== Arabidopsis thaliana FLK, Flowering locus K homology domain ==

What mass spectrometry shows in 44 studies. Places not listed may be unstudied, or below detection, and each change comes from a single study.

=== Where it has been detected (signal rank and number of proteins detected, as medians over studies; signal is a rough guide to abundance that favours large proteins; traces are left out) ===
• mature pollen	no. 930 of 3700 (1 study)
• cultured cells	no. 1200 of 3500 (3 studies, 950 to 1600)
• embryo	no. 920 of 1900 (1 study)
• seed	no. 2200 of 7800 (1 study)
• seedling	no. 1800 of 4500 (16 studies, middle half 1400 to 2000)
• root	no. 2200 of 6600 (5 studies, 1500 to 3200)
• leaf	no. 1700 of 3200 (5 studies, 1400 to 2400)
• cell suspension culture	no. 2200 of 4800 (1 study)
• shoot	no. 2100 of 4400 (5 studies, 1700 to 4000)
• whole plant	no. 2500 of 4600 (5 studies, 1100 to 2600)

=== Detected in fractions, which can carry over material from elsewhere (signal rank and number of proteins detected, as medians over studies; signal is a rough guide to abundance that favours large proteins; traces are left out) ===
• cell suspension culture, soluble fraction	no. 1300 of 6000 (1 study)
• seed, monosomes	no. 1700 of 5900 (1 study)

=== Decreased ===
• Arabidopsis thaliana Col-0 plants | carbon starvation vs control with carbon | 2.4-fold (n=4)
• Arabidopsis thaliana plants | carbon starvation vs control with carbon, in atg5 knockout | 1.9-fold (n=4)
• Arabidopsis thaliana plants | carbon starvation vs control with carbon, in atg7 knockout | 2-fold (n=4)
• Arabidopsis thaliana plants | carbon starvation vs control with carbon, in atg8 nine-gene mutant | 2-fold (n=4)

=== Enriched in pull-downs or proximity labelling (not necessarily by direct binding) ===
• pull-downs with beads from nucleoplasmic protein extract of Arabidopsis thaliana | AtGRP7 RNA-bait pull-down vs empty beads | 4.4-fold (n=4)
• formaldehyde-crosslinked seedlings of Arabidopsis thaliana, snRNA pull-downs with biotinylated antisense oligonucleotides | U1 snRNA pull-down vs lacZ control oligonucleotide | quantified only in U1 snRNA (n=3)
• anti-GFP pull-downs from Arabidopsis thaliana seedlings | GFP-AGO1 pull-down vs Col-0 (no GFP) control pull-down, both after 1 h at 37°C | quantified only in GFP-AGO1 bait (n=4)
• AtGRP7 RNA-bait pull-downs from nuclear protein extract of Arabidopsis thaliana seedlings vs empty-bead pull-downs from nuclear protein extract of Arabidopsis thaliana seedlings | AtGRP7 RNA bait pull-down vs empty beads | quantified only in AtGRP7 RNA bait (n=4)
• streptavidin pull-downs from 10-day-old Arabidopsis thaliana seedlings | ACINUSΔRSB-TurboID vs TurboID-YFP control | quantified only in ACINUS ΔRSB-TurboID (n=3)
• streptavidin bead pull-downs of nucleoplasmic extracts from aerial parts of 14-day-old Arabidopsis thaliana Col-0 plants | pri-miR159a stem-loop RNA pull-down vs empty beads | quantified only in MIR159a stem-loop (n=4)